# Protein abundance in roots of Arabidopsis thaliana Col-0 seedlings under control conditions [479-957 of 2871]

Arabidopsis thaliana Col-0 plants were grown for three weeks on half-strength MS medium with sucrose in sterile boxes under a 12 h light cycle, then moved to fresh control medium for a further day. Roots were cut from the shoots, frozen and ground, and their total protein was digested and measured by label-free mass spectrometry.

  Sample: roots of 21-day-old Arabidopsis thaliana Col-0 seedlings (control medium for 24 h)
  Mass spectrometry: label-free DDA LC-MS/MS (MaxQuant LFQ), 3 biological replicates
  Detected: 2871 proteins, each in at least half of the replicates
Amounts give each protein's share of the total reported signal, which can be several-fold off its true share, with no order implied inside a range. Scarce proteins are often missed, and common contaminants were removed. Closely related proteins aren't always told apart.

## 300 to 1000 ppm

| Gene | Protein name |
| --- | --- |
| AAO1 | Indole-3-acetaldehyde oxidase |
| ACBP6 | Acyl-CoA-binding domain-containing protein 6 |
| ACLA-3 | ATP-citrate synthase alpha chain protein 3 |
| ACS | Acetyl-coenzyme A synthetase, chloroplastic/glyoxysomal |
| AIG2LB | AIG2-like protein B |
| ALDH10A8 | Aminoaldehyde dehydrogenase ALDH10A8, chloroplastic |
| ALDH2B4 | Aldehyde dehydrogenase family 2 member B4, mitochondrial |
| ALDH5F1 | Succinate-semialdehyde dehydrogenase, mitochondrial |
| APT1 | Adenine phosphoribosyltransferase 1, chloroplastic |
| ASD1 | Alpha-L-arabinofuranosidase 1 |
| ASNAP2 | Alpha-soluble NSF attachment protein 2 |
| AT1G04170 | eukaryotic translation initiation factor 2 gamma subunit |
| AT1G14810 | semialdehyde dehydrogenase family protein |
| AT1G21440 | Phosphoenolpyruvate carboxylase family protein |
| At1g24360 | 3-oxoacyl-[acyl-carrier-protein] reductase, chloroplastic |
| At1g29880 | Glycine--tRNA ligase, mitochondrial 1 |
| At1g30720 | Berberine bridge enzyme-like 10 |
| At1g32060 | Phosphoribulokinase, chloroplastic |
| At1g60710 | Probable aldo-keto reductase 4 |
| At1g75280 | Isoflavone reductase homolog P3 |
| At2g20360 | NADH dehydrogenase [ubiquinone] 1 alpha subcomplex subunit 9, mitochondrial |
| AT2G21620 | Adenine nucleotide alpha hydrolases-like superfamily protein |
| At2g33210 | Chaperonin CPN60-like 1, mitochondrial |
| At3g52300 | ATP synthase subunit d, mitochondrial |
| AT3G53990.1 | Adenine nucleotide alpha hydrolases-like superfamily protein |
| At3g61260 | Uncharacterized protein At3g61260 |
| AT4G19880 | Glutathione S-transferase family protein |
| AT4G21580 | oxidoreductase%2C zinc-binding dehydrogenase family protein |
| At4g22670 | FAM10 family protein At4g22670 |
| At4g23680 | Polyketide cyclase/dehydrase and lipid transport superfamily protein |
| At4g25900 | Galactose mutarotase-like superfamily protein |
| At4g26910 | Dihydrolipoyllysine-residue succinyltransferase component of 2-oxoglutarate dehydrogenase complex 2, mitochondrial |
| At4g29680 | Alkaline-phosphatase-like family protein |
| At4g31480/At4g31490 | Coatomer subunit beta-1 |
| AT4G38220 | Peptidase M20/M25/M40 family protein |
| At5g08300/At5g23250 | Succinate--CoA ligase [ADP-forming] subunit alpha-1, mitochondrial |
| At5g08530 | NADH dehydrogenase [ubiquinone] flavoprotein 1, mitochondrial |
| At5g14590 | Isocitrate dehydrogenase [NADP], chloroplastic/mitochondrial |
| AT5G19820.1 | ARM repeat superfamily protein |
| AT5G20950 | Glycosyl hydrolase family protein |
| At5g26710 | Glutamate--tRNA ligase, cytoplasmic |
| AT5G56350.1 | Pyruvate kinase family protein |
| AT5G59840.1 | Ras-related small GTP-binding family protein |
| ATJ3 | Chaperone protein dnaJ 3 |
| ATP4 | ATP synthase protein MI25 |
| BGLU44 | Beta-glucosidase 44 |
| BXL7 | Probable beta-D-xylosidase 7 |
| CAC2 | Biotin carboxylase, chloroplastic |
| CBSX3 | CBS domain-containing protein CBSX3, mitochondrial |
| CCaP1 | Cytosolic calcium-binding protein 1 |
| CCT5 | T-complex protein 1 subunit epsilon |
| CLB | Calcium-dependent lipid-binding protein |
| CPN10 | 10 kDa chaperonin, mitochondrial |
| CPN20 | 20 kDa chaperonin, chloroplastic |
| CSD2 | Superoxide dismutase [Cu-Zn] 2, chloroplastic |
| CYC1-1 | Cytochrome c1 1, heme protein, mitochondrial |
| CYP73A5 | Trans-cinnamate 4-monooxygenase |
| CYP74A | Allene oxide synthase, chloroplastic |
| DHAD | Dihydroxy-acid dehydratase, chloroplastic |
| DRP1A | Phragmoplastin DRP1A |
| EMB1467 | NADH dehydrogenase [ubiquinone] iron-sulfur protein 1, mitochondrial |
| ENO1 | Enolase 1, chloroplastic |
| FLA9 | Fasciclin-like arabinogalactan protein 9 |
| GAD2 | Glutamate decarboxylase 2 |
| GASA1 | Gibberellin-regulated protein 1 |
| GDCST | Aminomethyltransferase, mitochondrial |
| GDH1 | Glutamate dehydrogenase 1 |
| GDI1 | Guanosine nucleotide diphosphate dissociation inhibitor 1 |
| GLO2 | Glycolate oxidase 2 |
| GLT1 | Glutamate synthase 1 [NADH], chloroplastic |
| GPX6 | Probable phospholipid hydroperoxide glutathione peroxidase 6, mitochondrial |
| HAT | Zinc finger BED domain-containing protein DAYSLEEPER |
| HEL | Hevein-like preproprotein |
| HSP90-5 | Heat shock protein 90-5, chloroplastic |
| IDH5 | Isocitrate dehydrogenase [NAD] catalytic subunit 5, mitochondrial |
| IDH6 | Isocitrate dehydrogenase [NAD] catalytic subunit 6, mitochondrial |
| IMPA1 | Importin subunit alpha-1 |
| IMPA2 | Importin subunit alpha-2 |
| KAB1 | Probable voltage-gated potassium channel subunit beta |
| LHCA2 | Photosystem I chlorophyll a/b-binding protein 2, chloroplastic |
| LHCB3 | Chlorophyll a-b binding protein 3, chloroplastic |
| LOX2 | Lipoxygenase 2, chloroplastic |
| LPD1 | Dihydrolipoyl dehydrogenase 1, mitochondrial |
| METK3 | S-adenosylmethionine synthase 3 |
| MFP2 | Peroxisomal fatty acid beta-oxidation multifunctional protein MFP2 |
| MTHFR2 | Methylenetetrahydrofolate reductase (NADH) 2 |
| NAP1;2 | Nucleosome assembly protein 1;2 |
| NIT1 | Nitrilase 1 |
| NPC4 | Non-specific phospholipase C4 |
| OSM34 | Osmotin-like protein OSM34 |
| P23-1 | Co-chaperone protein p23-1 |
| PAC1 | Proteasome subunit alpha type-4-A |
| PAD1/PAD2 | Proteasome subunit alpha type-7-A |
| PAE2 | Proteasome subunit alpha type-5-B |
| PAE7 | Pectin acetylesterase 7 |
| PAG1 | Proteasome subunit alpha type-3 |
| PBC1 | Proteasome subunit beta type-3-A |
| PBG1 | Proteasome subunit beta type-4 |
| PCK1 | Phosphoenolpyruvate carboxykinase (ATP) 1 |
| PDS5A | Sister chromatid cohesion protein PDS5 homolog A |
| petA | Cytochrome f |
| PGD3 | 6-phosphogluconate dehydrogenase, decarboxylating 3, chloroplastic |
| PGL4 | Probable 6-phosphogluconolactonase 4 |
| PKP1 | Plastidial pyruvate kinase 1, chloroplastic |
| PLP1 | Patatin-like protein 1 |
| PPA6 | Soluble inorganic pyrophosphatase 6, chloroplastic |
| PRF2 | Profilin-2 |
| PRXIIE | Peroxiredoxin-2E, chloroplastic |
| psaC | Photosystem I iron-sulfur center |
| PURA | Adenylosuccinate synthetase, chloroplastic |
| RABD2C | Ras-related protein RABD2c |
| RABG3F | Ras-related protein RABG3f |
| RABH1B | Ras-related protein RABH1b |
| RFNR1 | Ferredoxin--NADP reductase, root isozyme 1, chloroplastic |
| RGGC | RGG repeats nuclear RNA binding protein C |
| RPL30B | Large ribosomal subunit protein eL30y |
| RPL31C/RPL31B/RPL31A | Large ribosomal subunit protein eL31x |
| RPL4D | Large ribosomal subunit protein uL4y |
| RPL6B/RPL6C | Large ribosomal subunit protein eL6y |
| RPN12A | 26S proteasome non-ATPase regulatory subunit 8 homolog A |
| RPN2 | Dolichyl-diphosphooligosaccharide--protein glycosyltransferase subunit 2 |
| RPN3A | 26S proteasome non-ATPase regulatory subunit 3 homolog A |
| RPN5A | 26S proteasome non-ATPase regulatory subunit 12 homolog A |
| RPN7 | 26S proteasome non-ATPase regulatory subunit 6 homolog |
| RPS15D | Small ribosomal subunit protein uS19x |
| RPS27A/RPS27B | Small ribosomal subunit protein eS27z |
| RPS2B/RPS2A/RPS2D | Small ribosomal subunit protein uS5y/uS5u/uS5v |
| RPS3AB | Small ribosomal subunit protein eS1y |
| RPS7A | Small ribosomal subunit protein eS7z |
| RPS7B | Small ribosomal subunit protein eS7y |
| RPT1A | 26S proteasome regulatory subunit 7 homolog A |
| RPT3 | 26S proteasome regulatory subunit 6B homolog |
| RPT4B | 26S proteasome regulatory subunit S10B homolog B |
| SBP1 | Selenium-binding protein 1 |
| SEOB | Protein SIEVE ELEMENT OCCLUSION B |
| TET8 | Tetraspanin-8 |
| TIL | Temperature-induced lipocalin-1 |
| TRX5 | Thioredoxin H5 |
| TSN1 | Ribonuclease TUDOR 1 |
| UBA1 | Ubiquitin-activating enzyme E1 1 |
| VHA-G1 | V-type proton ATPase subunit G1 |
| VTC4 | Inositol-phosphate phosphatase |

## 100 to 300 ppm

| Symbol | Protein |
| --- | --- |
| AATP2 | ADP,ATP carrier protein 2, chloroplastic |
| ACA11 | Putative calcium-transporting ATPase 11, plasma membrane-type |
| ACCT2 | Acetyl-CoA acetyltransferase 2 |
| ACP3 | Acyl carrier protein 3, chloroplastic |
| ACR12 | ACT domain-containing protein ACR12 |
| ACX4 | Acyl-coenzyme A oxidase 4, peroxisomal |
| ADF3 | Actin-depolymerizing factor 3 |
| AGT2 | Alanine--glyoxylate aminotransferase 2 homolog 1, mitochondrial |
| AIM1 | Peroxisomal fatty acid beta-oxidation multifunctional protein AIM1 |
| AIR12 | Auxin-induced in root cultures protein 12 |
| ALDH10A9 | Aminoaldehyde dehydrogenase ALDH10A9, peroxisomal |
| ALDH12A1 | Delta-1-pyrroline-5-carboxylate dehydrogenase 12A1, mitochondrial |
| ALDH3H1 | Aldehyde dehydrogenase family 3 member H1 |
| ALDH6B2 | Methylmalonate-semialdehyde dehydrogenase [acylating], mitochondrial |
| ALPHAC-AD/ALPHA-ADR | AP-2 complex subunit alpha-2 |
| AOC1 | Allene oxide cyclase 1, chloroplastic |
| AOC3 | Allene oxide cyclase 3, chloroplastic |
| AOC4 | Allene oxide cyclase 4, chloroplastic |
| APS1 | ATP sulfurylase 1, chloroplastic |
| APX3 | L-ascorbate peroxidase 3 |
| ARL8A | ADP-ribosylation factor-like protein 8a |
| ASP3 | Aspartate aminotransferase 3, chloroplastic |
| At1g06760 | Histone H1.1 |
| At1g07750 | RmlC-like cupins superfamily protein |
| AT1G09740 | Adenine nucleotide alpha hydrolases-like superfamily protein |
| At1g14210 | Ribonuclease T2 family protein |
| AT1G20225.1 | Thioredoxin superfamily protein |
| At1g30630 | Coatomer subunit epsilon-1 |
| At1g41830 | SKU5-similar 6 |
| AT1G45201.2 | triacylglycerol lipase-like 1 |
| At1g48610 | Putative DNA-binding protein At1g48610 |
| AT1G48620.1 | high mobility group A5 |
| At1g52360/At3g15980 | Coatomer subunit beta'-2 |
| At1g52740/H2AV/At2g38810 | Probable histone H2A variant 3 |
| At1g54780 | UPF0603 protein At1g54780, chloroplastic |
| At1g56110 | NOP56-like pre RNA processing ribonucleoprotein |
| AT1G65820 | microsomal glutathione s-transferase |
| AT1G70770.2 | transmembrane protein (Protein of unknown function DUF2359%2C transmembrane) |
| At1g72550 | Phenylalanine--tRNA ligase beta subunit, cytoplasmic |
| At1g73230 | Nascent polypeptide-associated complex subunit beta |
| At1g74260 | Probable phosphoribosylformylglycinamidine synthase, chloroplastic/mitochondrial |
| AT2G10940 | Bifunctional inhibitor/lipid-transfer protein/seed storage 2S albumin superfamily protein |
| At2g21160 | Translocon-associated protein subunit alpha |
| At2g27730 | Uncharacterized protein At2g27730, mitochondrial |
| AT2G32520 | alpha/beta-Hydrolases superfamily protein |
| AT2G34250 | SecY protein transport family protein |
| AT2G35040 | AICARFT/IMPCHase bienzyme family protein |
| AT2G37970.1 | SOUL heme-binding family protein |
| At2g40290 | Eukaryotic translation initiation factor 2 subunit alpha homolog |
| At2g43610 | Endochitinase At2g43610 |
| AT3G02200 | Proteasome component (PCI) domain protein |
| AT3G03270 | Adenine nucleotide alpha hydrolases-like superfamily protein |
| AT3G05900 | neurofilament protein-like protein |
| At3g06035 | Uncharacterized GPI-anchored protein At3g06035 |
| At3g06390 | CASP-like protein 1D2 |
| At3g08943 | ARM repeat superfamily protein |
| At3g11710 | Lysine--tRNA ligase, cytoplasmic |
| AT3G12050 | Aha1 domain-containing protein |
| AT3G12915.1 | Ribosomal protein S5/Elongation factor G/III/V family protein |
| At3g26460 | Polyketide cyclase/dehydrase and lipid transport superfamily protein |
| AT3G44100.1 | MD-2-related lipid recognition domain-containing protein |
| AT3G47800.1 | Galactose mutarotase-like superfamily protein |
| AT3G52990 | Pyruvate kinase family protein |
| At3g53180 | nodulin/glutamine synthase-like protein |
| AT3G63260 | Protein kinase superfamily protein |
| At4g10320 | Isoleucine--tRNA ligase, cytoplasmic |
| At4g13780 | Methionine--tRNA ligase, cytoplasmic |
| At4g17260 | Lactate/malate dehydrogenase family protein |
| At4g20830 | Berberine bridge enzyme-like 19 |
| At4g22485 | Bifunctional inhibitor/lipid-transfer protein/seed storage 2S albumin superfamily protein |
| At4g22490 | Bifunctional inhibitor/lipid-transfer protein/seed storage 2S albumin superfamily protein |
| At4g22505 | Bifunctional inhibitor/lipid-transfer protein/seed storage 2S albumin superfamily protein |
| At4g24340 | Phosphorylase superfamily protein |
| At4g27450 | aluminum induced protein with YGL and LRDR motifs |
| AT4G28940 | Phosphorylase superfamily protein |
| AT4G29260.1 | HAD superfamily%2C subfamily IIIB acid phosphatase |
| At4g31140 | Glucan endo-1,3-beta-glucosidase 5 |
| At4g32260 | ATPase%2C F0 complex%2C subunit B/B%2C bacterial/chloroplast |
| At4g33720 | CAP (Cysteine-rich secretory proteins%2C Antigen 5%2C and Pathogenesis-related 1 protein) superfamily protein |
| AT4G36195 | Serine carboxypeptidase S28 family protein |
| At4g36750 | Probable NAD(P)H dehydrogenase (quinone) FQR1-like 2 |
| AT4G38350.2 | Patched family protein |
| At5g05010 | Coatomer subunit delta |
| At5g10160 | Thioesterase superfamily protein |
| At5g13850 | Nascent polypeptide-associated complex subunit alpha-like protein 3 |
| AT5G19110 | Eukaryotic aspartyl protease family protein |
| AT5G21105 | Plant L-ascorbate oxidase |
| AT5G23830 | MD-2-related lipid recognition domain-containing protein |
| AT5G25754 | RNA polymerase I-associated factor PAF67 |
| At5g27470 | Serine--tRNA ligase, cytoplasmic |
| At5g39410 | Probable mitochondrial saccharopine dehydrogenase-like oxidoreductase At5g39410 |
| AT5G40450 | A-kinase anchor-like protein |
| At5g46070 | Guanylate-binding family protein |
| AT5G60160.1 | Zn-dependent exopeptidases superfamily protein |
| AT5G61510 | GroES-like zinc-binding alcohol dehydrogenase family protein |
| AT5G66420 | TIM-barrel signal transduction protein |
| ATPC1 | ATP synthase gamma chain 1, chloroplastic |
| ATPD | ATP synthase subunit delta, chloroplastic |
| ATX1 | Copper transport protein ATX1 |
| AXS2 | UDP-D-apiose/UDP-D-xylose synthase 2 |
| BCA3 | Beta carbonic anhydrase 3 |
| BFRUCT4 | Acid beta-fructofuranosidase 4, vacuolar |
| BGAL4 | Beta-galactosidase 4 |
| BIG5 | Brefeldin A-inhibited guanine nucleotide-exchange protein 5 |
| BSK7 | Serine/threonine-protein kinase BSK7 |
| BTF3 | Basic transcription factor 3 |
| BXL4 | Beta-D-xylosidase 4 |
| CAC3 | Acetyl-coenzyme A carboxylase carboxyl transferase subunit alpha, chloroplastic |
| CAD5 | Cinnamyl alcohol dehydrogenase 5 |
| CAP1 | Cyclase-associated protein 1 |
| CAS | Exportin-2 |
| CASP1 | Casparian strip membrane protein 1 |
| CBR1 | NADH--cytochrome b5 reductase 1 |
| CBR2 | NADH-cytochrome b5 reductase-like protein |
| CCH | Copper transport protein CCH |
| CCOAOMT1 | Caffeoyl-CoA O-methyltransferase 1 |
| CEQORH | Chloroplast envelope quinone oxidoreductase homolog |
| CHC1 | Clathrin heavy chain 1 |
| CINV1 | Alkaline/neutral invertase CINV1 |
| CIP1 | COP1-interactive protein 1 |
| CML13 | Probable calcium-binding protein CML13 |
| CML27 | Probable calcium-binding protein CML27 |
| COX6B-1 | Cytochrome c oxidase subunit 6b-1 |
| CPK21 | Calcium-dependent protein kinase 21 |
| CPK6 | Calcium-dependent protein kinase 6 |
| CSE | Caffeoylshikimate esterase |
| CSP2 | Cold shock protein 2 |
| CSY3 | Citrate synthase 3, peroxisomal |
| CYP20-1 | Peptidyl-prolyl cis-trans isomerase CYP20-1 |
| CYP20-3 | Peptidyl-prolyl cis-trans isomerase CYP20-3, chloroplastic |
| CYS4 | Cysteine proteinase inhibitor 4 |
| CYS6 | Cysteine proteinase inhibitor 6 |
| CYTC-1 | Cytochrome c-1 |
| DAP | LL-diaminopimelate aminotransferase, chloroplastic |
| DCD | Bifunctional D-cysteine desulfhydrase/1-aminocyclopropane-1-carboxylate deaminase, mitochondrial |
| DEK3 | DEK domain-containing chromatin-associated protein 3 |
| DHAR2 | Glutathione S-transferase DHAR2 |
| DHQS | 3-dehydroquinate synthase, chloroplastic |
| DIR20 | Dirigent protein 20 |
| DIR6 | Dirigent protein 6 |
| DJ1B | Protein DJ-1 homolog B |
| DRP2A | Dynamin-2A |
| E1 ALPHA | Pyruvate dehydrogenase E1 component subunit alpha-1, mitochondrial |
| EIF(ISO)4G1 | Eukaryotic translation initiation factor isoform 4G-1 |
| EMB1144 | Chorismate synthase, chloroplastic |
| ERD7 | Protein EARLY-RESPONSIVE TO DEHYDRATION 7, chloroplastic |
| ESM1 | GDSL esterase/lipase ESM1 |
| EXL2 | Protein EXORDIUM-like 2 |
| EXL4 | Protein EXORDIUM-like 4 |
| FAAH | Fatty acid amide hydrolase |
| FAD-OXR | Berberine bridge enzyme-like 22 |
| FBA1 | Fructose-bisphosphate aldolase 1, chloroplastic |
| FIB2/FIB1 | rRNA 2'-O-methyltransferase fibrillarin 2 |
| FLA7 | Fasciclin-like arabinogalactan protein 7 |
| FOLD2 | Bifunctional protein FolD 2 |
| FPS1 | Farnesyl pyrophosphate synthase 1, mitochondrial |
| FSD1 | Superoxide dismutase [Fe] 1, chloroplastic |
| FTSH2 | ATP-dependent zinc metalloprotease FTSH 2, chloroplastic |
| FTSH5/FTSH1 | ATP-dependent zinc metalloprotease FTSH 5, chloroplastic |
| G6PD2 | Glucose-6-phosphate 1-dehydrogenase 2, chloroplastic |
| GAMMACAL2 | Gamma carbonic anhydrase-like 2, mitochondrial |
| GH3.17 | Indole-3-acetic acid-amido synthetase GH3.17 |
| GLDP1 | Glycine dehydrogenase (decarboxylating) 1, mitochondrial |
| GLP1 | Germin-like protein subfamily T member 1 |
| GLP9 | Germin-like protein subfamily 1 member 8 |
| GLY3 | Persulfide dioxygenase ETHE1 homolog, mitochondrial |
| GLYR1 | Glyoxylate/succinic semialdehyde reductase 1 |
| GRF7 | 14-3-3-like protein GF14 nu |
| GRF9 | 14-3-3-like protein GF14 mu |
| GRXC2 | Glutaredoxin-C2 |
| GSA1 | Glutamate-1-semialdehyde 2,1-aminomutase 1, chloroplastic |
| GSH2 | Glutathione synthetase, chloroplastic |
| GSTU27 | Glutathione S-transferase U27 |
| HACL | 2-hydroxyacyl-CoA lyase |
| HDT2 | Histone deacetylase HDT2 |
| HEXO3 | Beta-hexosaminidase 3 |
| HINT1 | Adenylylsulfatase HINT1 |
| HSK | Homoserine kinase |
| HSP70-9 | Heat shock 70 kDa protein 9, mitochondrial |
| HSP90-1 | Heat shock protein 90-1 |
| HSP90-6 | Heat shock protein 90-6, mitochondrial |
| HXK1 | Hexokinase-1 |
| IBI1 | Aspartate--tRNA ligase 2, cytoplasmic |
| IPP2 | Isopentenyl-diphosphate Delta-isomerase II, chloroplastic |
| IVD | Isovaleryl-CoA dehydrogenase, mitochondrial |
| JAL10 | Jacalin-related lectin 10 |
| JAL41 | Jacalin-related lectin 41 |
| KPNB1 | Importin subunit beta-1 |
| LAC7 | Laccase-7 |
| LFNR2 | Ferredoxin--NADP reductase, leaf isozyme 2, chloroplastic |
| LTA2 | Dihydrolipoyllysine-residue acetyltransferase component 4 of pyruvate dehydrogenase complex, chloroplastic |
| LTA3 | Dihydrolipoyllysine-residue acetyltransferase component 1 of pyruvate dehydrogenase complex, mitochondrial |
| LTP2 | Non-specific lipid-transfer protein 2 |
| LTP6 | Non-specific lipid-transfer protein 6 |
| LTP8 | Non-specific lipid-transfer protein 8 |
| LTPG11 | Non-specific lipid transfer protein GPI-anchored 11 |
| LYSA2/LYSA1 | Diaminopimelate decarboxylase 2, chloroplastic |
| MAM3 | Methylthioalkylmalate synthase 3, chloroplastic |
| MDAR3 | Monodehydroascorbate reductase 3 |
| MMT1 | Methionine S-methyltransferase |
| MP3 | Probable steroid-binding protein 3 |
| MPA1 | Puromycin-sensitive aminopeptidase |
| MSI4 | WD-40 repeat-containing protein MSI4 |
| NAD7 | NADH dehydrogenase [ubiquinone] iron-sulfur protein 2 |
| NOP5-2 | Probable nucleolar protein 5-2 |
| NQR | NADPH:quinone oxidoreductase |
| NRS/ER | Bifunctional dTDP-4-dehydrorhamnose 3,5-epimerase/dTDP-4-dehydrorhamnose reductase |
| NTF2B | Nuclear transport factor 2B |
| OASC | Cysteine synthase, mitochondrial |
| OST48 | Dolichyl-diphosphooligosaccharide--protein glycosyltransferase 48 kDa subunit |
| OXP1 | 5-oxoprolinase 1 |
| PAA1 | Proteasome subunit alpha type-6-A |
| PAA2 | Proteasome subunit alpha type-6-B |
| PAB2 | Polyadenylate-binding protein 2 |
| PAB8 | Polyadenylate-binding protein 8 |
| PAP2 | Probable plastid-lipid-associated protein 2, chloroplastic |
| PAP6 | Plastid-lipid-associated protein 6, chloroplastic |
| PAT | Bifunctional aspartate aminotransferase and glutamate/aspartate-prephenate aminotransferase |
| PBA1 | Proteasome subunit beta type-6 |
| PBD2/PBD1 | Proteasome subunit beta type-2-B |
| PBE1 | Proteasome subunit beta type-5-A |
| PBF1 | Proteasome subunit beta type-1 |
| PBP2 | PYK10-binding protein 2 |
| PCAP2 | Plasma membrane-associated cation-binding protein 2 |
| PDIL2-3 | Protein disulfide-isomerase 2-3 |
| PEP7 | Elicitor peptide 7 |
| PER16 | Peroxidase 16 |
| PER50 | Peroxidase 50 |
| PER56 | Peroxidase 56 |
| PER72 | Peroxidase 72 |
| petB | Cytochrome b6 |
| PFP-ALPHA1 | Pyrophosphate--fructose 6-phosphate 1-phosphotransferase subunit alpha 1 |
| PFP-BETA1 | Pyrophosphate--fructose 6-phosphate 1-phosphotransferase subunit beta 1 |
| PGIC | Glucose-6-phosphate isomerase, cytosolic |
| PGM2 | Probable 2,3-bisphosphoglycerate-independent phosphoglycerate mutase 2 |
| PHB1 | Prohibitin-1, mitochondrial |
| PKP2 | Plastidial pyruvate kinase 2 |
| PMDH1 | Malate dehydrogenase 1, peroxisomal |
| PP2A4 | Serine/threonine-protein phosphatase PP2A-4 catalytic subunit |
| PP2AA1 | Serine/threonine-protein phosphatase 2A 65 kDa regulatory subunit A alpha isoform |
| PRF1 | Profilin-1 |
| PRS4 | Ribose-phosphate pyrophosphokinase 4 |
| PRXIIF | Peroxiredoxin-2F, mitochondrial |
| PSAE1 | Photosystem I reaction center subunit IV A, chloroplastic |
| PSAL | Photosystem I reaction center subunit XI, chloroplastic |
| PSAN | Photosystem I reaction center subunit N, chloroplastic |
| psbE | Cytochrome b559 subunit alpha |
| psbH | Photosystem II reaction center protein H |
| PSBQ2 | Oxygen-evolving enhancer protein 3-2, chloroplastic |
| PUMP1 | Mitochondrial uncoupling protein 1 |
| PYD1 | Dihydropyrimidine dehydrogenase (NADP(+)), chloroplastic |
| PYR4 | Dihydroorotase, mitochondrial |
| PYRE-F | Uridine 5'-monophosphate synthase |
| QCR7-1 | Cytochrome b-c1 complex subunit 7-1, mitochondrial |
| RABA2A | Ras-related protein RABA2a |
| RABB1C | Ras-related protein RABB1c |
| RABC1 | Ras-related protein RABC1 |
| RANBP1A | Ran-binding protein 1 homolog a |
| RBCS-1B | Ribulose bisphosphate carboxylase small subunit 1B, chloroplastic |
| RBG7 | Glycine-rich RNA-binding protein 7 |
| RER4 | Protein RETICULATA-RELATED 4, chloroplastic |
| RH11 | DEAD-box ATP-dependent RNA helicase 11 |
| RICE1 | Protein RISC-INTERACTING CLEARING 3'-5' EXORIBONUCLEASE 1 |
| RPI3 | Probable ribose-5-phosphate isomerase 3, chloroplastic |
| RPL13AA | Large ribosomal subunit protein uL13z |
| RPL32A | Large ribosomal subunit protein eL32z |
| RPL36B/RPL36A | Large ribosomal subunit protein eL36y |
| RPL37AC | Large ribosomal subunit protein eL43y |
| RPL38A | Large ribosomal subunit protein eL38z/eL38y |
| RPL7C | Large ribosomal subunit protein uL30x |
| RPL8A | Large ribosomal subunit protein uL2z |
| RPN10 | 26S proteasome non-ATPase regulatory subunit 4 homolog |
| RPN11 | 26S proteasome non-ATPase regulatory subunit 14 homolog |
| RPN2A | 26S proteasome non-ATPase regulatory subunit 1 homolog A |
| RPP2A | Large ribosomal subunit protein P2z |
| RPS10B | Small ribosomal subunit protein eS10y |
| RPS12A | Small ribosomal subunit protein eS12z |
| RPS19C | Small ribosomal subunit protein eS19x |
| RPS23B/RPS23A | Small ribosomal subunit protein uS12y |
| RPS24A | Small ribosomal subunit protein eS24z |
| RPS24B | Small ribosomal subunit protein eS24y |
| RPS28A | Small ribosomal subunit protein eS28z/eS28y |
| RPS3A | Small ribosomal subunit protein uS3z |
| RPS7C | Small ribosomal subunit protein eS7x |
| RPT5A | 26S proteasome regulatory subunit 6A homolog A |
| SAM1 | S-adenosylmethionine synthase 1 |
| SCPL29 | Serine carboxypeptidase-like 29 |
| SDH | Sorbitol dehydrogenase |
| SDH5 | Succinate dehydrogenase subunit 5, mitochondrial |
| SEOA | Protein SIEVE ELEMENT OCCLUSION A |
| SFGH | S-formylglutathione hydrolase |
| SHM1 | Serine hydroxymethyltransferase 1, mitochondrial |
| SHM3 | Serine hydroxymethyltransferase 3, chloroplastic |
| SKP1A | SKP1-like protein 1A |
| SKU5 | Monocopper oxidase-like protein SKU5 |
| SPDSYN2 | Spermidine synthase 2 |
| SQD1 | UDP-sulfoquinovose synthase, chloroplastic |
| SRK2B | Serine/threonine-protein kinase SRK2B |
| SSU1 | 3-isopropylmalate dehydratase small subunit 1 |
| STP1 | Sugar transport protein 1 |
| STR1 | Thiosulfate/3-mercaptopyruvate sulfurtransferase 1, mitochondrial |
| STR18 | Thiosulfate sulfurtransferase 18 |
| SYNC2 | Asparagine--tRNA ligase, cytoplasmic 2 |
| SYP71 | Syntaxin-71 |
| TGG1 | Myrosinase 1 |
| THRRS | Threonine--tRNA ligase, mitochondrial 1 |
| TIC110 | Protein TIC110, chloroplastic |
| TIF3A1 | Eukaryotic translation initiation factor 3 subunit A |
| TIF3B1 | Eukaryotic translation initiation factor 3 subunit B |
| TIF3C1 | Eukaryotic translation initiation factor 3 subunit C |
| TIF3E1 | Eukaryotic translation initiation factor 3 subunit E |
| TIF3I1 | Eukaryotic translation initiation factor 3 subunit I |
| TIP2-2 | Probable aquaporin TIP2-2 |
| TKL-2 | Transketolase-2, chloroplastic |
| TPL/TPR1 | Protein TOPLESS |
| TRN1 | Transportin-1 |
| TSB1 | Tryptophan synthase beta chain 1, chloroplastic |
| TUBB4 | Tubulin beta-4 chain |
| TUBB5 | Tubulin beta-5 chain |
| TUBB7 | Tubulin beta-7 chain |
| TUBB9 | Tubulin beta-9 chain |
| TWN2 | Valine--tRNA ligase, mitochondrial 1 |
| UBC28/UBC10/UBC9/… | Ubiquitin-conjugating enzyme E2 28 |
| UBC36 | Ubiquitin-conjugating enzyme E2 36 |
| UCR1-1/UCR1-2 | Cytochrome b-c1 complex subunit Rieske-1, mitochondrial |
| UGT74B1 | UDP-glycosyltransferase 74B1 |
| VAMP722/VAMP721 | Vesicle-associated membrane protein 722 |
| VCS | Enhancer of mRNA-decapping protein 4 |
| VEP1 | 3-oxo-Delta(4,5)-steroid 5-beta-reductase |
| VHA-F | V-type proton ATPase subunit F |
| VLN2 | Villin-2 |
| VLN3 | Villin-3 |
| VLN4 | Villin-4 |
| VSR3 | Vacuolar-sorting receptor 3 |
| WIN1 | Acetylornithine aminotransferase, chloroplastic/mitochondrial |
| XPO1 | Protein EXPORTIN 1A |
| YMF19 | ATP synthase protein YMF19 |